== hoxG (Uptake hydrogenase large subunit), Cupriavidus necator ==

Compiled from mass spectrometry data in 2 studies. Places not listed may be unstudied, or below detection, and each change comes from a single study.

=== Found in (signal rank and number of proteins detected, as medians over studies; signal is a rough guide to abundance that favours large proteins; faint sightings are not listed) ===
* cultured cells: rank 53 of 3100 (2 studies, 18 to 88)

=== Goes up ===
* Cupriavidus necator H16 strain 2071 autotrophic cultures | 5% CO2 vs 0.05% CO2 | 2.5-fold (n=3)

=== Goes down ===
* Cupriavidus necator H16 cells from substrate-limited chemostats | dilution rate 0.25 per h vs 0.05 per h, both fructose-limited | 4.4-fold (n=4)